## Chlorocebus sabaeus DEGS1 (Delta 4-desaturase, sphingolipid 1)

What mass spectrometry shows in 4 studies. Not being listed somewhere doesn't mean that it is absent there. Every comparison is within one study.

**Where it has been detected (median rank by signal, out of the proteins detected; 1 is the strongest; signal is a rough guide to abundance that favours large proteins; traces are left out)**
• COS-7 cells; #2600 of 7900 (1 study)
• Vero E6 cells (Chlorocebus sabaeus with Severe acute respiratory syndrome coronavirus 2); #2200 of 4300 (2 studies, 2100 to 2300)
• Vero E6 cells; #2300 of 4000 (1 study)

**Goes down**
• SARS-CoV-2 infection (24 h) vs mock — Vero E6 African green monkey kidney cells — 1.4-fold (n=3)